**Candida albicans ATP4 (ATP synthase subunit 4)**

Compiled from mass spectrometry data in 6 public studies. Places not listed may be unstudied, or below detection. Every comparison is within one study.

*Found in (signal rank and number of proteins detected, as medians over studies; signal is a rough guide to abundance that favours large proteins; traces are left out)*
cultured cells	rank 330 of 3600 (3 studies, 140 to 360)
bone marrow-derived macrophages (Mus musculus with Candida albicans)	rank 540 of 9300 (1 study)

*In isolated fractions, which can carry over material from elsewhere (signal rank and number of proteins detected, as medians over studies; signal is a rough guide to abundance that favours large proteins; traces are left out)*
cultured cells, mitochondria	rank 62 of 2000 (1 study)
biofilm, extracellular vesicles	rank 110 of 400 (1 study)